**Oryza sativa OsJ_09163 (Uncharacterized protein)**

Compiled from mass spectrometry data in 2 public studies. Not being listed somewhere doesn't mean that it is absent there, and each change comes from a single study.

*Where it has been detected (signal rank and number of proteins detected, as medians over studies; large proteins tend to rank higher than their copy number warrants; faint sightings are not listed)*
seed	rank 3400 of 6000 (1 study)
leaf	rank 4800 of 7500 (1 study)

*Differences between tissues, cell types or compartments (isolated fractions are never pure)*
Oryza sativa | seed vs leaf | 1.9x higher (n=3)